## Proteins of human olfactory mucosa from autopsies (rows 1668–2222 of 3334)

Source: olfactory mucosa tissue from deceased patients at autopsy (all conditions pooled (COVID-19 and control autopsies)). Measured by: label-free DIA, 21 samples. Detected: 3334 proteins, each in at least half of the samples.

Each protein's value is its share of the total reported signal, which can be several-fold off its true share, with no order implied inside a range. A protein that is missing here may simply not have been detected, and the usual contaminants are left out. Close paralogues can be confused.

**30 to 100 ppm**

| symbol | protein |
| --- | --- |
| ABCF1 | ATP-binding cassette sub-family F member 1 |
| ABHD10 | Palmitoyl-protein thioesterase ABHD10, mitochondrial |
| ACAD8 | Isobutyryl-CoA dehydrogenase, mitochondrial |
| ACIN1 | Apoptotic chromatin condensation inducer in the nucleus |
| ADPRS | ADP-ribosylhydrolase ARH3 |
| ADSS2 | Adenylosuccinate synthetase isozyme 2 |
| AGK | Acylglycerol kinase, mitochondrial |
| AGL | Glycogen debranching enzyme |
| ALAD | Delta-aminolevulinic acid dehydratase |
| ALDH1L2 | Mitochondrial 10-formyltetrahydrofolate dehydrogenase |
| ALDH4A1 | Delta-1-pyrroline-5-carboxylate dehydrogenase, mitochondrial |
| ANK3 | Ankyrin-3 |
| AP1M2 | AP-1 complex subunit mu-2 |
| AP2A2 | AP-2 complex subunit alpha-2 |
| AP3B1 | AP-3 complex subunit beta-1 |
| APOL2 | Apolipoprotein L2 |
| APOOL | MICOS complex subunit MIC27 |
| ARGLU1 | Arginine and glutamate-rich protein 1 |
| ARHGAP18 | Rho GTPase-activating protein 18 |
| ATP1A2 | Sodium/potassium-transporting ATPase subunit alpha-2 |
| ATP6V1B2 | V-type proton ATPase subunit B, brain isoform |
| AZU1 | Azurocidin |
| BPNT2 | Golgi-resident adenosine 3',5'-bisphosphate 3'-phosphatase |
| C1QTNF5 | Complement C1q tumor necrosis factor-related protein 5 |
| C1RL | Complement C1r subcomponent-like protein |
| CAB39 | Calcium-binding protein 39 |
| CADM3 | Cell adhesion molecule 3 |
| CADM4 | Cell adhesion molecule 4 |
| CALHM5 | Calcium homeostasis modulator protein 5 |
| CAP2 | Adenylyl cyclase-associated protein 2 |
| CCAR2 | Cell cycle and apoptosis regulator protein 2 |
| CD151 | CD151 antigen |
| CD2AP | CD2-associated protein |
| CD82 | CD82 antigen |
| CD99 | CD99 antigen |
| CDH11 | Cadherin-11 |
| CLDN3 | Claudin-3 |
| CLIC6 | Chloride intracellular channel protein 6 |
| CMPK2 | UMP-CMP kinase 2, mitochondrial |
| CNN2 | Calponin-2 |
| CNTN1 | Contactin-1 |
| COL5A2 | Collagen alpha-2(V) chain |
| COL7A1 | Collagen alpha-1(VII) chain |
| CORO7 | Coronin-7 |
| CPD | Carboxypeptidase D |
| CPQ | Carboxypeptidase Q |
| CPSF7 | Cleavage and polyadenylation specificity factor subunit 7 |
| CROCC | Rootletin |
| CYC1 | Cytochrome c1, heme protein, mitochondrial |
| CYP4X1 | Cytochrome P450 4X1 |
| CYSTM1 | Cysteine-rich and transmembrane domain-containing protein 1 |
| CZIB | CXXC motif containing zinc binding protein |
| DCLK1 | Serine/threonine-protein kinase DCLK1 |
| DDX21 | Nucleolar RNA helicase 2 |
| DDX23 | Probable ATP-dependent RNA helicase DDX23 |
| DDX6 | Probable ATP-dependent RNA helicase DDX6 |
| DERL1 | Derlin-1 |
| DIABLO | Diablo IAP-binding mitochondrial protein |
| DNAJA1 | DnaJ homolog subfamily A member 1 |
| DNAJA3 | DnaJ homolog subfamily A member 3, mitochondrial |
| DNAJC11 | DnaJ homolog subfamily C member 11 |
| DNAJC3 | DnaJ homolog subfamily C member 3 |
| DNM1L | Dynamin-1-like protein |
| DPP3 | Dipeptidyl peptidase 3 |
| DPP4 | Dipeptidyl peptidase 4 |
| DPYD | Dihydropyrimidine dehydrogenase [NADP(+)] |
| EFEMP1 | EGF-containing fibulin-like extracellular matrix protein 1 |
| EFHD2 | EF-hand domain-containing protein D2 |
| EIF3H | Eukaryotic translation initiation factor 3 subunit H |
| EIF4G2 | Eukaryotic translation initiation factor 4 gamma 2 |
| ELAPOR1 | Endosome/lysosome-associated apoptosis and autophagy regulator 1 |
| EMILIN3 | EMILIN-3 |
| EML3 | Echinoderm microtubule-associated protein-like 3 |
| ENO2 | Gamma-enolase |
| EPCAM | Epithelial cell adhesion molecule |
| ERGIC1 | Endoplasmic reticulum-Golgi intermediate compartment protein 1 |
| ERLIN1 | Erlin-1 |
| EWSR1 | RNA-binding protein EWS |
| F10 | Coagulation factor X |
| FAH | Fumarylacetoacetase |
| FAM120A | Constitutive coactivator of PPAR-gamma-like protein 1 |
| FAM162A | Protein FAM162A |
| FAM98B | Protein FAM98B |
| FBLN2 | Fibulin-2 |
| FCGR3A | Low affinity immunoglobulin gamma Fc region receptor III-A |
| FGF2 | Fibroblast growth factor 2 |
| FKBP8 | Peptidyl-prolyl cis-trans isomerase FKBP8 |
| GGH | Gamma-glutamyl hydrolase |
| GGT7 | Glutathione hydrolase 7 |
| GLIPR2 | Golgi-associated plant pathogenesis-related protein 1 |
| GLRX | Glutaredoxin-1 |
| GNA13 | Guanine nucleotide-binding protein subunit alpha-13 |
| GNS | N-acetylglucosamine-6-sulfatase |
| GSTM1 | Glutathione S-transferase Mu 1 |
| GSTT1 | Glutathione S-transferase theta-1 |
| GTF2I | General transcription factor II-I |
| GUK1 | Guanylate kinase |
| HARS1 | Histidine--tRNA ligase, cytoplasmic |
| HCFC1 | Host cell factor 1 |
| HNRNPAB | Heterogeneous nuclear ribonucleoprotein A/B |
| HSD17B8 | (3R)-3-hydroxyacyl-CoA dehydrogenase |
| HTRA1 | Serine protease HTRA1 |
| ICAM1 | Intercellular adhesion molecule 1 |
| IGHV1-69 | Immunoglobulin heavy variable 1-69 |
| IGHV3-49 | Immunoglobulin heavy variable 3-49 |
| JAM3 | Junctional adhesion molecule C |
| L1CAM | Neural cell adhesion molecule L1 |
| LAMA2 | Laminin subunit alpha-2 |
| LETM1 | Mitochondrial proton/calcium exchanger protein |
| LIPA | Lysosomal acid lipase/cholesteryl ester hydrolase |
| LSS | Lanosterol synthase |
| LYN | Tyrosine-protein kinase Lyn |
| LZTFL1 | Leucine zipper transcription factor-like protein 1 |
| M6PR | Cation-dependent mannose-6-phosphate receptor |
| MACF1 | Microtubule-actin cross-linking factor 1, isoforms 1/2/3/4/5 |
| MARCKSL1 | MARCKS-related protein |
| ME1 | NADP-dependent malic enzyme |
| ME2 | NAD-dependent malic enzyme, mitochondrial |
| MMP2 | 72 kDa type IV collagenase |
| MOB1B/MOB1A | MOB kinase activator 1B |
| MOB4 | MOB-like protein phocein |
| MT-CO3 | Cytochrome c oxidase subunit 3 |
| MTARC2 | Mitochondrial amidoxime reducing component 2 |
| MX2 | Interferon-induced GTP-binding protein Mx2 |
| MYO18A | Unconventional myosin-XVIIIa |
| MZB1 | Marginal zone B- and B1-cell-specific protein |
| NAPRT | Nicotinate phosphoribosyltransferase |
| NASP | Nuclear autoantigenic sperm protein |
| NDUFA4 | Cytochrome c oxidase subunit NDUFA4 |
| NDUFB6 | NADH dehydrogenase [ubiquinone] 1 beta subcomplex subunit 6 |
| NDUFS7 | NADH dehydrogenase [ubiquinone] iron-sulfur protein 7, mitochondrial |
| NEK9 | Serine/threonine-protein kinase Nek9 |
| NIPSNAP1 | Protein NipSnap homolog 1 |
| NIT2 | Omega-amidase NIT2 |
| NUCB1 | Nucleobindin-1 |
| OPA1 | Dynamin-like GTPase OPA1, mitochondrial |
| OSGEP | tRNA N6-adenosine threonylcarbamoyltransferase |
| PABPC4 | Polyadenylate-binding protein 4 |
| PACSIN3 | Protein kinase C and casein kinase substrate in neurons protein 3 |
| PAPSS1 | Bifunctional 3'-phosphoadenosine 5'-phosphosulfate synthase 1 |
| PC | Pyruvate carboxylase, mitochondrial |
| PCCB | Propionyl-CoA carboxylase beta chain, mitochondrial |
| PCMT1 | Protein-L-isoaspartate(D-aspartate) O-methyltransferase |
| PEF1 | Peflin |
| PGM3 | Phosphoacetylglucosamine mutase |
| PITHD1 | PITH domain-containing protein 1 |
| PLA2G2A | Phospholipase A2, membrane associated |
| PLIN3 | Perilipin-3 |
| PLPP2 | Phospholipid phosphatase 2 |
| PLXDC2 | Plexin domain-containing protein 2 |
| PLXNB2 | Plexin-B2 |
| PNN | Pinin |
| PODXL | Podocalyxin |
| POGLUT3 | Protein O-glucosyltransferase 3 |
| PPCS | Phosphopantothenate--cysteine ligase |
| PPP3CA | Protein phosphatase 3 catalytic subunit alpha |
| PRKG1 | cGMP-dependent protein kinase 1 |
| PRPS1 | Ribose-phosphate pyrophosphokinase 1 |
| PSMB10 | Proteasome subunit beta type-10 |
| PSPC1 | Paraspeckle component 1 |
| RAB22A | Ras-related protein Rab-22A |
| RAB34 | Ras-related protein Rab-34 |
| RAB4A | Ras-related protein Rab-4A |
| RAB8B | Ras-related protein Rab-8B |
| RANBP3 | Ran-binding protein 3 |
| RANGAP1 | Ran GTPase-activating protein 1 |
| RAP2B | Ras-related protein Rap-2b |
| RFTN1 | Raftlin |
| RIGI | Antiviral innate immune response receptor RIG-I |
| RRAS2 | Ras-related protein R-Ras2 |
| RSL1D1 | Ribosomal L1 domain-containing protein 1 |
| RTRAF | RNA transcription, translation and transport factor protein |
| RUSF1 | RUS family member 1 |
| SAA4 | Serum amyloid A-4 protein |
| SAFB | Scaffold attachment factor B1 |
| SCP2 | Sterol carrier protein 2 |
| SCRN2 | Secernin-2 |
| SEC13 | Protein SEC13 homolog |
| SEC61B | Protein transport protein Sec61 subunit beta |
| SEH1L | Nucleoporin SEH1 |
| SERPINA4 | Kallistatin |
| SGCD | Delta-sarcoglycan |
| SH3PXD2B | SH3 and PX domain-containing protein 2B |
| SLC27A2 | Long-chain fatty acid transport protein 2 |
| SLC30A7 | Zinc transporter 7 |
| SLC44A1 | Choline transporter-like protein 1 |
| SLFN5 | Schlafen family member 5 |
| SMARCA2/SMARCA4 | SWI/SNF-related matrix-associated actin-dependent regulator of chromatin subfamily A member 2 |
| SMARCA5 | SWI/SNF-related matrix-associated actin-dependent regulator of chromatin subfamily A member 5 |
| SMARCB1 | SWI/SNF-related matrix-associated actin-dependent regulator of chromatin subfamily B member 1 |
| SNRNP40 | U5 small nuclear ribonucleoprotein 40 kDa protein |
| SNTB1 | Beta-1-syntrophin |
| SNU13 | NHP2-like protein 1 |
| SNX5 | Sorting nexin-5 |
| SPAG9 | C-Jun-amino-terminal kinase-interacting protein 4 |
| SPRYD4 | SPRY domain-containing protein 4 |
| SPTA1 | Spectrin alpha chain, erythrocytic 1 |
| SRPX2 | Sushi repeat-containing protein SRPX2 |
| SRSF10 | Serine/arginine-rich splicing factor 10 |
| SSH3 | Protein phosphatase Slingshot homolog 3 |
| STAT6 | Signal transducer and activator of transcription 6 |
| STIM1 | Stromal interaction molecule 1 |
| STMN1 | Stathmin |
| STX7 | Syntaxin-7 |
| SUOX | Sulfite oxidase, mitochondrial |
| SUPT16H | FACT complex subunit SPT16 |
| TES | Testin |
| TFRC | Transferrin receptor protein 1 |
| THEM6 | Protein THEM6 |
| THSD4 | Thrombospondin type-1 domain-containing protein 4 |
| TKFC | Triokinase/FMN cyclase |
| TLN2 | Talin-2 |
| TMBIM1 | Protein lifeguard 3 |
| TMEM119 | Transmembrane protein 119 |
| TMEM33 | Transmembrane protein 33 |
| TNPO2/TNPO1 | Transportin-2 |
| TOR1AIP1 | Torsin-1A-interacting protein 1 |
| TRA2A | Transformer-2 protein homolog alpha |
| TRIM25 | E3 ubiquitin/ISG15 ligase TRIM25 |
| TRIOBP | TRIO and F-actin-binding protein |
| TUBB3 | Tubulin beta-3 chain |
| TWF1 | Twinfilin-1 |
| TYMP | Thymidine phosphorylase |
| UAP1 | UDP-N-acetylhexosamine pyrophosphorylase |
| UBA3 | NEDD8-activating enzyme E1 catalytic subunit |
| UBA5 | Ubiquitin-like modifier-activating enzyme 5 |
| UBA6 | Ubiquitin-like modifier-activating enzyme 6 |
| UBE2K | Ubiquitin-conjugating enzyme E2 K |
| UBE3A | Ubiquitin-protein ligase E3A |
| UBTF | Nucleolar transcription factor 1 |
| VPS13C | Intermembrane lipid transfer protein VPS13C |
| VPS16 | Vacuolar protein sorting-associated protein 16 homolog |
| VPS26B | Vacuolar protein sorting-associated protein 26B |
| VPS4A | Vacuolar protein sorting-associated protein 4A |
| ZRANB2 | Zinc finger Ran-binding domain-containing protein 2 |

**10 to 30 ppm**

| gene | protein |
| --- | --- |
| AAK1 | AP2-associated protein kinase 1 |
| AASS | Alpha-aminoadipic semialdehyde synthase, mitochondrial |
| ABCB7 | Iron-sulfur clusters transporter ABCB7, mitochondrial |
| ABCD3 | ATP-binding cassette sub-family D member 3 |
| ABI1 | Abl interactor 1 |
| ABRAXAS2 | BRISC complex subunit Abraxas 2 |
| ACADSB | Short/branched chain specific acyl-CoA dehydrogenase, mitochondrial |
| ACP2 | Lysosomal acid phosphatase |
| ACSS1 | Acetyl-coenzyme A synthetase 2-like, mitochondrial |
| ACSS3 | Acyl-CoA synthetase short-chain family member 3, mitochondrial |
| ACYP2 | Acylphosphatase-2 |
| ADGRE5 | Adhesion G protein-coupled receptor E5 |
| ADK | Adenosine kinase |
| ADRA2A | Alpha-2A adrenergic receptor |
| AGO3/AGO2/AGO1 | Protein argonaute-3 |
| AIP | AH receptor-interacting protein |
| ALDH5A1 | Succinate-semialdehyde dehydrogenase, mitochondrial |
| ALG11 | GDP-Man:Man(3)GlcNAc(2)-PP-Dol alpha-1,2-mannosyltransferase |
| AMPD2 | AMP deaminase 2 |
| ANKFY1 | Rabankyrin-5 |
| AP3M1 | AP-3 complex subunit mu-1 |
| APOL1 | Apolipoprotein L1 |
| APP | Amyloid-beta precursor protein |
| ARHGEF1 | Rho guanine nucleotide exchange factor 1 |
| ARHGEF6 | Rho guanine nucleotide exchange factor 6 |
| ARL3 | ADP-ribosylation factor-like protein 3 |
| ARRB2 | Beta-arrestin-2 |
| ASMTL | Probable bifunctional dTTP/UTP pyrophosphatase/methyltransferase protein |
| ATAD1 | Outer mitochondrial transmembrane helix translocase |
| ATG7 | Ubiquitin-like modifier-activating enzyme ATG7 |
| ATP6AP1 | V-type proton ATPase subunit S1 |
| ATP6V1G1 | V-type proton ATPase subunit G 1 |
| ATXN10 | Ataxin-10 |
| BCKDHA | 2-oxoisovalerate dehydrogenase subunit alpha, mitochondrial |
| BRD4/BRD3 | Bromodomain-containing protein 4 |
| BTD | Biotinidase |
| CAPN13 | Calpain-13 |
| CAPN5 | Calpain-5 |
| CBR4 | 3-oxoacyl-[acyl-carrier-protein] reductase |
| CBX5 | Chromobox protein homolog 5 |
| CCDC47 | PAT complex subunit CCDC47 |
| CCDC6 | Coiled-coil domain-containing protein 6 |
| CCDC93 | Coiled-coil domain-containing protein 93 |
| CD38 | ADP-ribosyl cyclase/cyclic ADP-ribose hydrolase 1 |
| CD74 | HLA class II histocompatibility antigen gamma chain |
| CDC5L | Cell division cycle 5-like protein |
| CDK5RAP3 | CDK5 regulatory subunit-associated protein 3 |
| CFL2 | Cofilin-2 |
| CHD4 | Chromodomain-helicase-DNA-binding protein 4 |
| CHMP6 | Charged multivesicular body protein 6 |
| CHORDC1 | Cysteine and histidine-rich domain-containing protein 1 |
| CKAP5 | Cytoskeleton-associated protein 5 |
| CLDN1 | Claudin-1 |
| CLIC2 | Chloride intracellular channel protein 2 |
| CLTB | Clathrin light chain B |
| CNTFR | Ciliary neurotrophic factor receptor subunit alpha |
| COASY | Bifunctional coenzyme A synthase |
| COPS4 | COP9 signalosome complex subunit 4 |
| CPT2 | Carnitine O-palmitoyltransferase 2, mitochondrial |
| CRK | Adapter molecule crk |
| CRKL | Crk-like protein |
| CSDE1 | Cold shock domain-containing protein E1 |
| CSNK1A1 | Casein kinase I isoform alpha |
| CSNK2A2 | Casein kinase II subunit alpha' |
| CSTF3 | Cleavage stimulation factor subunit 3 |
| CUL2 | Cullin-2 |
| CUL5 | Cullin-5 |
| CXCL17 | C-X-C motif chemokine 17 |
| CYB5A | Cytochrome b5 |
| CYGB | Cytoglobin |
| CYP2S1 | Cytochrome P450 2S1 |
| DAZAP1 | DAZ-associated protein 1 |
| DBN1 | Drebrin |
| DCTN4 | Dynactin subunit 4 |
| DDX18 | ATP-dependent RNA helicase DDX18 |
| DDX42 | ATP-dependent RNA helicase DDX42 |
| DDX46 | Probable ATP-dependent RNA helicase DDX46 |
| DENR | Density-regulated protein |
| DHRS4 | Dehydrogenase/reductase SDR family member 4 |
| DHRS7B | Dehydrogenase/reductase SDR family member 7B |
| DIAPH1 | Protein diaphanous homolog 1 |
| DNAJB1 | DnaJ homolog subfamily B member 1 |
| DNAJB6 | DnaJ homolog subfamily B member 6 |
| DOCK1 | Dedicator of cytokinesis protein 1 |
| DPP9 | Dipeptidyl peptidase 9 |
| DUSP3 | Dual specificity protein phosphatase 3 |
| DYNC1LI2 | Cytoplasmic dynein 1 light intermediate chain 2 |
| ECHDC1 | Ethylmalonyl-CoA decarboxylase |
| ECHDC2 | Enoyl-CoA hydratase domain-containing protein 2, mitochondrial |
| EGFR | Epidermal growth factor receptor |
| EIF2A | Eukaryotic translation initiation factor 2A |
| EIF3F | Eukaryotic translation initiation factor 3 subunit F |
| EIF3M | Eukaryotic translation initiation factor 3 subunit M |
| ENPEP | Glutamyl aminopeptidase |
| ENPP1 | Ectonucleotide pyrophosphatase/phosphodiesterase family member 1 |
| EPB41 | Protein 4.1 |
| ERAP2 | Endoplasmic reticulum aminopeptidase 2 |
| ERG28 | Ergosterol biosynthetic protein 28 homolog |
| ERGIC3 | Endoplasmic reticulum-Golgi intermediate compartment protein 3 |
| ERMP1 | Endoplasmic reticulum metallopeptidase 1 |
| ETFDH | Electron transfer flavoprotein-ubiquinone oxidoreductase, mitochondrial |
| FARSA | Phenylalanine--tRNA ligase alpha subunit |
| FCN3 | Ficolin-3 |
| FECH | Ferrochelatase, mitochondrial |
| FKBP10 | Peptidyl-prolyl cis-trans isomerase FKBP10 |
| FKBP3 | Peptidyl-prolyl cis-trans isomerase FKBP3 |
| FLII | Protein flightless-1 homolog |
| FMO1 | Flavin-containing monooxygenase 1 |
| FN3KRP | Ketosamine-3-kinase |
| FOLR2 | Folate receptor beta |
| GALNT6 | Polypeptide N-acetylgalactosaminyltransferase 6 |
| GCHFR | GTP cyclohydrolase 1 feedback regulatory protein |
| GDAP1 | Ganglioside-induced differentiation-associated protein 1 |
| GFM1 | Elongation factor G, mitochondrial |
| GIMAP1 | GTPase IMAP family member 1 |
| GK | Glycerol kinase |
| GLS | Glutaminase kidney isoform, mitochondrial |
| GMPR | GMP reductase 1 |
| GNAI1 | Guanine nucleotide-binding protein G(i) subunit alpha-1 |
| GPAA1 | GPI-anchor transamidase component GPAA1 |
| GPM6B | Neuronal membrane glycoprotein M6-b |
| GRB2 | Growth factor receptor-bound protein 2 |
| GRPEL1 | GrpE protein homolog 1, mitochondrial |
| GSTM2 | Glutathione S-transferase Mu 2 |
| GTPBP1 | GTP-binding protein 1 |
| HDGFL2 | Hepatoma-derived growth factor-related protein 2 |
| HEBP2 | Heme-binding protein 2 |
| HERC4 | Probable E3 ubiquitin-protein ligase HERC4 |
| HGS | Hepatocyte growth factor-regulated tyrosine kinase substrate |
| HID1 | Protein HID1 |
| HIP1 | Huntingtin-interacting protein 1 |
| HMGB3 | High mobility group protein B3 |
| HMGCL | Hydroxymethylglutaryl-CoA lyase, mitochondrial |
| HSPA12A | Heat shock 70 kDa protein 12A |
| HSPB6 | Heat shock protein beta-6 |
| HTATSF1 | 17S U2 SnRNP complex component HTATSF1 |
| IDE | Insulin-degrading enzyme |
| IFIT2 | Interferon-induced protein with tetratricopeptide repeats 2 |
| IFIT3 | Interferon-induced protein with tetratricopeptide repeats 3 |
| IFIT5 | Interferon-induced protein with tetratricopeptide repeats 5 |
| IGKV1-39/IGKV1D-39 | Immunoglobulin kappa variable 1-39 |
| IRAK4 | Interleukin-1 receptor-associated kinase 4 |
| ITGB5 | Integrin beta-5 |
| ITIH5 | Inter-alpha-trypsin inhibitor heavy chain H5 |
| ITPR2/ITPR3/ITPR1 | Inositol 1,4,5-trisphosphate-gated calcium channel ITPR2 |
| KYAT3 | Kynurenine--oxoglutarate transaminase 3 |
| LAMA3 | Laminin subunit alpha-3 |
| LAMTOR1 | Ragulator complex protein LAMTOR1 |
| LARP7 | La-related protein 7 |
| LNPK | Endoplasmic reticulum junction formation protein lunapark |
| LRBA | Lipopolysaccharide-responsive and beige-like anchor protein |
| LRRFIP1 | Leucine-rich repeat flightless-interacting protein 1 |
| LSM12 | Protein LSM12 |
| LSM2 | U6 snRNA-associated Sm-like protein LSm2 |
| MAP1A | Microtubule-associated protein 1A |
| MAPRE2 | Microtubule-associated protein RP/EB family member 2 |
| MARS1 | Methionine--tRNA ligase, cytoplasmic |
| MCCC1 | Methylcrotonoyl-CoA carboxylase subunit alpha, mitochondrial |
| MCCC2 | Methylcrotonoyl-CoA carboxylase beta chain, mitochondrial |
| MDK | Midkine |
| MFSD10 | Major facilitator superfamily domain-containing protein 10 |
| MMRN1 | Multimerin-1 |
| MPRIP | Myosin phosphatase Rho-interacting protein |
| MPST | 3-mercaptopyruvate sulfurtransferase |
| MPZL1 | Myelin protein zero-like protein 1 |
| MRE11 | Double-strand break repair protein MRE11 |
| MRPL21 | Large ribosomal subunit protein bL21m |
| MTREX | Exosome RNA helicase MTR4 |
| MVD | Diphosphomevalonate decarboxylase |
| MYO1F/MYO1E | Unconventional myosin-If |
| NDUFA10 | NADH dehydrogenase [ubiquinone] 1 alpha subcomplex subunit 10, mitochondrial |
| NECAP2 | Adaptin ear-binding coat-associated protein 2 |
| NFIB | Nuclear factor 1 B-type |
| NIF3L1 | NIF3-like protein 1 |
| NMI | N-myc-interactor |
| NMT1 | Glycylpeptide N-tetradecanoyltransferase 1 |
| NOLC1 | Nucleolar and coiled-body phosphoprotein 1 |
| NT5C2 | Cytosolic purine 5'-nucleotidase |
| NUDCD1 | NudC domain-containing protein 1 |
| NUDT21 | Cleavage and polyadenylation specificity factor subunit 5 |
| NUP85 | Nuclear pore complex protein Nup85 |
| OGA | Protein O-GlcNAcase |
| OMD | Osteomodulin |
| OPTN | Optineurin |
| PADI2 | Protein-arginine deiminase type-2 |
| PAFAH1B3 | Platelet-activating factor acetylhydrolase IB subunit alpha1 |
| PAIP1 | Polyadenylate-binding protein-interacting protein 1 |
| PALM | Paralemmin-1 |
| PALS2 | Protein PALS2 |
| PANK4 | 4'-phosphopantetheine phosphatase |
| PBDC1 | Protein PBDC1 |
| PCK2 | Phosphoenolpyruvate carboxykinase [GTP], mitochondrial |
| PDE12 | 2',5'-phosphodiesterase 12 |
| PDLIM3 | PDZ and LIM domain protein 3 |
| PDPR | Pyruvate dehydrogenase phosphatase regulatory subunit, mitochondrial |
| PFDN2 | Prefoldin subunit 2 |
| PGM2L1 | Glucose 1,6-bisphosphate synthase |
| PIK3C2A | Phosphatidylinositol 4-phosphate 3-kinase C2 domain-containing subunit alpha |
| PIP4K2A | Phosphatidylinositol 5-phosphate 4-kinase type-2 alpha |
| PKP2 | Plakophilin-2 |
| PLAA | Phospholipase A-2-activating protein |
| PLAT | Tissue-type plasminogen activator |
| PLVAP | Plasmalemma vesicle-associated protein |
| PNPT1 | Polyribonucleotide nucleotidyltransferase 1, mitochondrial |
| PODN | Podocan |
| PON2 | Serum paraoxonase/arylesterase 2 |
| PPAT | Amidophosphoribosyltransferase |
| PPIF | Peptidyl-prolyl cis-trans isomerase F, mitochondrial |
| PPM1F | Protein phosphatase 1F |
| PPM1G | Protein phosphatase 1G |
| PPP1R7 | Protein phosphatase 1 regulatory subunit 7 |
| PPP4C | Serine/threonine-protein phosphatase 4 catalytic subunit |
| PPP5C | Serine/threonine-protein phosphatase 5 |
| PRKAA1 | 5'-AMP-activated protein kinase catalytic subunit alpha-1 |
| PRKCD | Protein kinase C delta type |
| PRPF31 | U4/U6 small nuclear ribonucleoprotein Prp31 |
| PRPF40A | Pre-mRNA-processing factor 40 homolog A |
| PRPF6 | Pre-mRNA-processing factor 6 |
| PRPH | Peripherin |
| PSAT1 | Phosphoserine aminotransferase |
| PSIP1 | PC4 and SFRS1-interacting protein |
| PSMB7 | Proteasome subunit beta type-7 |
| PTGR2 | Prostaglandin reductase 2 |
| PTPRG | Receptor-type tyrosine-protein phosphatase gamma |
| PUF60 | Poly(U)-binding-splicing factor PUF60 |
| PYGM | Glycogen phosphorylase, muscle form |
| PYM1 | Partner of Y14 and mago |
| RAB13 | Ras-related protein Rab-13 |
| RAB23 | Ras-related protein Rab-23 |
| RAB27A | Ras-related protein Rab-27A |
| RAB27B | Ras-related protein Rab-27B |
| RAD21 | Double-strand-break repair protein rad21 homolog |
| RANBP2 | E3 SUMO-protein ligase RanBP2 |
| RBM14 | RNA-binding protein 14 |
| RBM39 | RNA-binding protein 39 |
| RELA | Transcription factor p65 |
| RHEB | GTP-binding protein Rheb |
| ROCK1 | Rho-associated protein kinase 1 |
| ROCK2 | Rho-associated protein kinase 2 |
| RPRD1B | Regulation of nuclear pre-mRNA domain-containing protein 1B |
| RPS27A | Ubiquitin-ribosomal protein eS31 fusion protein |
| RRP9 | U3 small nucleolar RNA-interacting protein 2 |
| RTN2 | Reticulon-2 |
| SAA1/SAA2 | Serum amyloid A-1 protein |
| SAE1 | SUMO-activating enzyme subunit 1 |
| SARS2 | Serine--tRNA ligase, mitochondrial |
| SCFD1 | Sec1 family domain-containing protein 1 |
| SCN7A | Sodium channel protein type 7 subunit alpha |
| SDF2L1 | Stromal cell-derived factor 2-like protein 1 |
| SEC11C | Signal peptidase complex catalytic subunit SEC11C |
| SEC23IP | SEC23-interacting protein |
| SEC62 | Translocation protein SEC62 |
| SEC63 | Translocation protein SEC63 homolog |
| SEL1L | Protein sel-1 homolog 1 |
| SF3A1 | Splicing factor 3A subunit 1 |
| SF3A3 | Splicing factor 3A subunit 3 |
| SFXN1 | Sideroflexin-1 |
| SIAE | Sialate O-acetylesterase |
| SLC25A10 | Mitochondrial dicarboxylate carrier |
| SLC25A6 | ADP/ATP translocase 3 |
| SLC3A2 | Amino acid transporter heavy chain SLC3A2 |
| SMARCE1 | SWI/SNF-related matrix-associated actin-dependent regulator of chromatin subfamily E member 1 |
| SMU1 | WD40 repeat-containing protein SMU1 |
| SNRPF | Small nuclear ribonucleoprotein F |
| SP100 | Nuclear autoantigen Sp-100 |
| SPART | Spartin |
| SPATA18 | Mitochondria-eating protein |
| SPP1 | Osteopontin |
| SPTB | Spectrin beta chain, erythrocytic |
| SRP72 | Signal recognition particle subunit SRP72 |
| SSPN | Sarcospan |
| STAB1 | Stabilin-1 |
| STAT5A/STAT5B | Signal transducer and activator of transcription 5A |
| STK39 | STE20/SPS1-related proline-alanine-rich protein kinase |
| STOML2 | Stomatin-like protein 2, mitochondrial |
| STXBP1 | Syntaxin-binding protein 1 |
| SYNE2 | Nesprin-2 |
| TBCA | Tubulin-specific chaperone A |
| TCEA1 | Transcription elongation factor A protein 1 |
| TCERG1 | Transcription elongation regulator 1 |
| TGFB1I1 | Transforming growth factor beta-1-induced transcript 1 protein |
| TIA1/TIAL1 | Cytotoxic granule associated RNA binding protein TIA1 |
| TJP2 | Tight junction protein 2 |
| TMCO1 | Calcium load-activated calcium channel |
| TMED1 | Transmembrane emp24 domain-containing protein 1 |
| TMEM106B | Transmembrane protein 106B |
| TMEM30A | Cell cycle control protein 50A |
| TNKS1BP1 | 182 kDa tankyrase-1-binding protein |
| TOLLIP | Toll-interacting protein |
| TOM1 | Target of Myb1 membrane trafficking protein |
| TOMM40 | Mitochondrial import receptor subunit TOM40 homolog |
| TOP2B | DNA topoisomerase 2-beta |
| TP53I11 | Tumor protein p53-inducible protein 11 |
| TPD52L2 | Tumor protein D54 |
| TPR | Nucleoprotein TPR |
| TRIM29 | Tripartite motif-containing protein 29 |
| TSNAX | Translin-associated protein X |
| TTLL12 | Tubulin--tyrosine ligase-like protein 12 |
| TXNDC17 | Thioredoxin domain-containing protein 17 |
| UBE2I | SUMO-conjugating enzyme UBC9 |
| UBE2V2 | Ubiquitin-conjugating enzyme E2 variant 2 |
| UBLCP1 | Ubiquitin-like domain-containing CTD phosphatase 1 |
| UBR4 | E3 ubiquitin-protein ligase UBR4 |
| UBXN1 | UBX domain-containing protein 1 |
| UBXN4 | UBX domain-containing protein 4 |
| UFD1 | Ubiquitin recognition factor in ER-associated degradation protein 1 |
| UQCR10 | Cytochrome b-c1 complex subunit 9 |
| USP9X | Ubiquitin carboxyl-terminal hydrolase 9X |
| USP9Y/USP9X | Ubiquitin carboxyl-terminal hydrolase 9Y |
| VCAM1 | Vascular cell adhesion protein 1 |
| VPS4B/VPS4A | Vacuolar protein sorting-associated protein 4B |
| WASF2 | Actin-binding protein WASF2 |
| WASHC4 | WASH complex subunit 4 |
| WDR13 | WD repeat-containing protein 13 |
| WIPI2 | WD repeat domain phosphoinositide-interacting protein 2 |
| XRN2 | 5'-3' exoribonuclease 2 |
| YBX3/YBX1 | Y-box-binding protein 3 |
| YES1/SRC | Tyrosine-protein kinase Yes |
| YKT6 | Synaptobrevin homolog YKT6 |
| ZNF512 | Zinc finger protein 512 |